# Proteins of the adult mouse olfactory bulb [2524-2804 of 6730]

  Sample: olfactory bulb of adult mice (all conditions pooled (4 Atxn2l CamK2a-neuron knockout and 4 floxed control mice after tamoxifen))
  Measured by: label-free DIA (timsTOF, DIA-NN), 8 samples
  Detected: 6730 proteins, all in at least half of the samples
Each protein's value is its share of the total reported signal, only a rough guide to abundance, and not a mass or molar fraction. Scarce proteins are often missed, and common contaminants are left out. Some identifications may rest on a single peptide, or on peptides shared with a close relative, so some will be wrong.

| Symbol | Protein | Abundance (ppm) | Found in |
| --- | --- | --- | --- |
| NUFIP2 |  | 49 | 8/8 |
| GAMT |  | 49 | 8/8 |
| CDC73 |  | 49 | 8/8 |
| CPNE1 |  | 49 | 8/8 |
| ERI3 |  | 49 | 8/8 |
| PPP1R13B |  | 49 | 8/8 |
| DIAPH1 |  | 49 | 8/8 |
| RPTOR |  | 49 | 8/8 |
| PLBD2 |  | 49 | 8/8 |
| PUM1 |  | 49 | 8/8 |
| GABBR1 |  | 49 | 8/8 |
| PRPF40A |  | 49 | 8/8 |
| TECPR1 |  | 48 | 8/8 |
| GLDC |  | 48 | 8/8 |
| VPS41 |  | 48 | 8/8 |
| LYRM4 |  | 48 | 8/8 |
| CAPNS1 |  | 48 | 8/8 |
| LPP |  | 48 | 8/8 |
| SPECC1 |  | 48 | 8/8 |
| C18orf25 |  | 48 | 8/8 |
| MAP7D2 |  | 48 | 8/8 |
| RIMS3 |  | 48 | 8/8 |
| RNF126 |  | 48 | 8/8 |
| NRAS |  | 48 | 8/8 |
| PUM2 |  | 48 | 8/8 |
| MEMO1 |  | 48 | 8/8 |
| PMPCB |  | 48 | 8/8 |
| HS1BP3 |  | 48 | 8/8 |
| IDI1 |  | 48 | 8/8 |
| PARP1 |  | 48 | 8/8 |
| ATP2C1 |  | 48 | 8/8 |
| SMAD2 |  | 48 | 8/8 |
| RCN1 |  | 48 | 8/8 |
| TTBK1 |  | 48 | 8/8 |
| SRGAP2 |  | 48 | 8/8 |
| TAOK2 |  | 48 | 8/8 |
| DMD |  | 48 | 8/8 |
| DEK |  | 48 | 8/8 |
| FEZ1 |  | 48 | 8/8 |
| CMIP |  | 48 | 8/8 |
| CNN2 |  | 48 | 8/8 |
| RTN4 |  | 48 | 8/8 |
| SLC25A27 |  | 48 | 8/8 |
| TMEFF2 |  | 48 | 8/8 |
| ASPH |  | 48 | 8/8 |
| ENPP4 |  | 48 | 8/8 |
| RUNDC3A |  | 48 | 8/8 |
| HIKESHI |  | 47 | 8/8 |
| RRAS2 |  | 47 | 8/8 |
| TPD52L1 |  | 47 | 8/8 |
| NUP62 |  | 47 | 8/8 |
| HCN2 |  | 47 | 8/8 |
| BLVRB |  | 47 | 8/8 |
| TAFA2 |  | 47 | 8/8 |
| ACTG2 |  | 47 | 8/8 |
| ELMO2 |  | 47 | 8/8 |
| AGPAT5 |  | 47 | 8/8 |
| PHKB |  | 47 | 8/8 |
| RANBP9 |  | 47 | 8/8 |
| PSMD5 |  | 47 | 8/8 |
| TMCC2 |  | 47 | 8/8 |
| TMED8 |  | 47 | 8/8 |
| EPCAM |  | 47 | 8/8 |
| STXBP5 |  | 47 | 8/8 |
| DIP2C |  | 47 | 8/8 |
| GSK3A |  | 47 | 8/8 |
| REPS1 |  | 47 | 8/8 |
| RALA |  | 47 | 8/8 |
| STAU1 |  | 47 | 8/8 |
| SELENOT |  | 47 | 8/8 |
| GABRB3 |  | 47 | 8/8 |
| PRKCI |  | 47 | 8/8 |
| SAFB2 |  | 47 | 8/8 |
| LAMTOR1 |  | 47 | 8/8 |
| PACSIN3 |  | 47 | 8/8 |
| PPTC7 |  | 47 | 8/8 |
| PPP1R21 |  | 47 | 8/8 |
| RAB30 |  | 47 | 8/8 |
| ACSS1 |  | 46 | 8/8 |
| CXADR |  | 46 | 8/8 |
| VPS33B |  | 46 | 8/8 |
| PRICKLE2 |  | 46 | 8/8 |
| TTC1 |  | 46 | 8/8 |
| TPRG1L |  | 46 | 8/8 |
| GRHPR |  | 46 | 8/8 |
| KALRN |  | 46 | 8/8 |
| ZC3H15 |  | 46 | 8/8 |
| MRPS23 |  | 46 | 8/8 |
| CARMIL2 |  | 46 | 8/8 |
| LGI2 |  | 46 | 8/8 |
| LRRC4B |  | 46 | 8/8 |
| ZEB2 |  | 46 | 8/8 |
| ACSL4 |  | 46 | 8/8 |
| GABARAP |  | 46 | 8/8 |
| ROCK1 |  | 46 | 8/8 |
| PIK3R1 |  | 46 | 8/8 |
| RBM25 |  | 46 | 8/8 |
| PIP4P1 |  | 46 | 8/8 |
| NUP93 |  | 46 | 8/8 |
| FAM171B | Protein FAM171B isoform X2 | 46 | 8/8 |
| SV2C |  | 46 | 8/8 |
| GSTM1 |  | 46 | 8/8 |
| ZNF22 |  | 46 | 8/8 |
| SFXN2 |  | 45 | 8/8 |
| CRELD1 |  | 45 | 8/8 |
| SRRM1 |  | 45 | 8/8 |
| LRBA |  | 45 | 8/8 |
| PTPRJ |  | 45 | 8/8 |
| VPS37B |  | 45 | 8/8 |
| LMAN2 |  | 45 | 8/8 |
| HSD17B8 |  | 45 | 8/8 |
| CARS1 |  | 45 | 8/8 |
| EMC3 |  | 45 | 8/8 |
| KATNB1 |  | 45 | 8/8 |
| FBXL17 |  | 45 | 8/8 |
| ATG7 |  | 45 | 8/8 |
| TRIQK |  | 45 | 8/8 |
| GUK1 |  | 45 | 8/8 |
| USP39 |  | 45 | 8/8 |
| BZW1 |  | 45 | 8/8 |
| PYGL |  | 45 | 8/8 |
| PLXNA3 |  | 45 | 8/8 |
| PLCG1 |  | 45 | 8/8 |
| NANP |  | 45 | 8/8 |
| CPEB3 |  | 45 | 8/8 |
| TRAPPC12 |  | 45 | 8/8 |
| UVRAG |  | 45 | 8/8 |
| GPX1 |  | 45 | 8/8 |
| PITPNM2 |  | 45 | 8/8 |
| ADAM10 |  | 45 | 8/8 |
| YME1L1 |  | 45 | 8/8 |
| ALG5 |  | 45 | 8/8 |
| CNOT3 |  | 45 | 8/8 |
| EPB41L4A |  | 45 | 6/8 |
| GK |  | 45 | 8/8 |
| PLXNA2 |  | 45 | 8/8 |
| HDAC2 |  | 45 | 8/8 |
| SRGAP1 |  | 45 | 8/8 |
| SELENOF |  | 45 | 8/8 |
| RASGRF1 |  | 45 | 8/8 |
| DPM1 |  | 45 | 8/8 |
| NUP107 |  | 45 | 8/8 |
| BEGAIN |  | 44 | 8/8 |
| UBL4A |  | 44 | 8/8 |
| FAM91A1 |  | 44 | 8/8 |
| CDC37L1 |  | 44 | 8/8 |
| TTC9 |  | 44 | 8/8 |
| FLII |  | 44 | 8/8 |
| UBFD1 |  | 44 | 8/8 |
| C2CD5 |  | 44 | 8/8 |
| EMC2 |  | 44 | 8/8 |
| UPF2 |  | 44 | 8/8 |
| DAB2IP |  | 44 | 8/8 |
| NIT1 |  | 44 | 8/8 |
| TMED2 |  | 44 | 8/8 |
| NOL3 |  | 44 | 7/8 |
| TENM4 |  | 44 | 8/8 |
| NCKIPSD |  | 44 | 8/8 |
| SEC24A |  | 44 | 8/8 |
| PANK4 |  | 44 | 8/8 |
| SKIC8 |  | 44 | 8/8 |
| SNX9 |  | 44 | 8/8 |
| FBL |  | 44 | 8/8 |
| NSG2 |  | 44 | 8/8 |
| DDHD1 |  | 44 | 8/8 |
| SACS |  | 44 | 8/8 |
| DOCK4 |  | 44 | 8/8 |
| PPP1R12C |  | 44 | 8/8 |
| MT-CO1 |  | 44 | 7/8 |
| PPIP5K1 |  | 44 | 8/8 |
| PTGR3 |  | 44 | 8/8 |
| ESYT1 |  | 44 | 8/8 |
| SVOP |  | 44 | 8/8 |
| U2SURP |  | 43 | 8/8 |
| PPP1R12B |  | 43 | 8/8 |
| GABRA2 |  | 43 | 8/8 |
| ARL6 |  | 43 | 8/8 |
| WFS1 |  | 43 | 8/8 |
| AKAP2 |  | 43 | 8/8 |
| TMEM63B |  | 43 | 8/8 |
| FNTA |  | 43 | 8/8 |
| BCL11B |  | 43 | 8/8 |
| NAA30 |  | 43 | 8/8 |
| STOM |  | 43 | 8/8 |
| VPS11 |  | 43 | 8/8 |
| TRAPPC10 |  | 43 | 8/8 |
| RALY |  | 43 | 8/8 |
| GRIP1 |  | 43 | 8/8 |
| PLCB3 |  | 43 | 8/8 |
| DGLUCY |  | 43 | 8/8 |
| NUP205 |  | 43 | 8/8 |
| MLST8 |  | 43 | 8/8 |
| NAGA |  | 43 | 8/8 |
| VMP1 |  | 43 | 8/8 |
| POP7 |  | 43 | 8/8 |
| FERMT3 |  | 43 | 8/8 |
| GRM7 |  | 43 | 8/8 |
| CFDP1 |  | 43 | 8/8 |
| ITGB8 |  | 43 | 8/8 |
| UQCR11 |  | 43 | 8/8 |
| BMPR2 |  | 43 | 8/8 |
| OPLAH |  | 43 | 8/8 |
| IVNS1ABP |  | 43 | 8/8 |
| THOC7 |  | 43 | 8/8 |
| SPAG7 |  | 43 | 8/8 |
| ELMO1 |  | 43 | 8/8 |
| CADM1 |  | 43 | 8/8 |
| KCND3 |  | 43 | 8/8 |
| SLC25A19 |  | 43 | 8/8 |
| WASHC4 |  | 43 | 8/8 |
| ATG2B |  | 42 | 8/8 |
| SMARCA5 |  | 42 | 8/8 |
| TXNDC5 |  | 42 | 8/8 |
| CAD |  | 42 | 8/8 |
| SNRK |  | 42 | 8/8 |
| CBX1 |  | 42 | 8/8 |
| CLCN4 |  | 42 | 8/8 |
| NIBAN2 |  | 42 | 8/8 |
| CDK16 |  | 42 | 8/8 |
| EMC7 |  | 42 | 8/8 |
| NSUN2 |  | 42 | 8/8 |
| PRKAG1 |  | 42 | 8/8 |
| LRRFIP2 |  | 42 | 8/8 |
| PCDH19 |  | 42 | 8/8 |
| TSG101 |  | 42 | 8/8 |
| PEX14 |  | 42 | 8/8 |
| PFKFB2 |  | 42 | 8/8 |
| ZMYM4 |  | 42 | 8/8 |
| GLIPR2 |  | 42 | 8/8 |
| UCHL5 |  | 42 | 8/8 |
| STAT3 |  | 42 | 8/8 |
| CYTH2 |  | 42 | 8/8 |
| SERPINE2 |  | 42 | 8/8 |
| PTPN4 |  | 42 | 7/8 |
| COPZ1 |  | 42 | 8/8 |
| RGS9 |  | 42 | 8/8 |
| ACOT13 |  | 42 | 7/8 |
| SNRNP40 |  | 42 | 8/8 |
| TENM2 |  | 42 | 8/8 |
| COBLL1 |  | 42 | 8/8 |
| MLEC |  | 42 | 8/8 |
| PTBP1 |  | 42 | 8/8 |
| ARFGEF3 |  | 42 | 8/8 |
| IPO9 |  | 42 | 8/8 |
| ACSL3 |  | 42 | 8/8 |
| CPT2 |  | 42 | 8/8 |
| CYB5A |  | 42 | 8/8 |
| OCIAD1 |  | 42 | 8/8 |
| NCK1 |  | 41 | 8/8 |
| BIRC6 |  | 41 | 8/8 |
| UBASH3B |  | 41 | 8/8 |
| RPS6KA5 |  | 41 | 8/8 |
| GOLGA3 |  | 41 | 8/8 |
| GIPC1 |  | 41 | 8/8 |
| YTHDF1 |  | 41 | 8/8 |
| ITPKA |  | 41 | 8/8 |
| ATAD3A |  | 41 | 8/8 |
| MTMR9 |  | 41 | 8/8 |
| MAGI3 |  | 41 | 8/8 |
| GSTA2 |  | 41 | 8/8 |
| GATM |  | 41 | 8/8 |
| SEH1L |  | 41 | 8/8 |
| KBTBD11 |  | 41 | 8/8 |
| FGD4 |  | 41 | 8/8 |
| EPB41 |  | 41 | 8/8 |
| PRELP |  | 41 | 8/8 |
| DYRK1A |  | 41 | 8/8 |
| TRIM46 |  | 41 | 8/8 |
| MPRIP |  | 41 | 8/8 |
| TNPO1 |  | 41 | 8/8 |
| LRPAP1 |  | 41 | 8/8 |
| OCRL |  | 41 | 8/8 |
| SON |  | 41 | 8/8 |
| UBAC1 |  | 41 | 8/8 |
| SMG7 |  | 41 | 8/8 |
| CEPT1 |  | 40 | 8/8 |
| GRM8 |  | 40 | 8/8 |
| BCR |  | 40 | 8/8 |
| MTOR |  | 40 | 8/8 |
| PCSK1 |  | 40 | 8/8 |
| CDK14 |  | 40 | 8/8 |